N-Acetyl-3-methylhistidine

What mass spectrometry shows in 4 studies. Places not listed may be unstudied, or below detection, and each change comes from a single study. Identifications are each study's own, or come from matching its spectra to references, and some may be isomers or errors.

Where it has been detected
  blood plasma (Mus musculus) — 2 studies
  cecal contents (Mus musculus) — 1 study
  cecal contents (Mus musculus with Clostridioides difficile) — 1 study
  feces (Mus musculus) — 1 study
  feces (microbial community with Mus musculus) — 1 study

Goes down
  EDTA blood plasma of 10-month-old male db/db mice vs EDTA blood plasma of 10-month-old male db/m mice | db/db diabetic vs db/m control, both at night (ZT17) | 2.9x (n=3)
  cecal content of cefoperazone-treated adult C57BL/6 mice | 30 h after C. difficile challenge vs before challenge | 6.1x (n=7)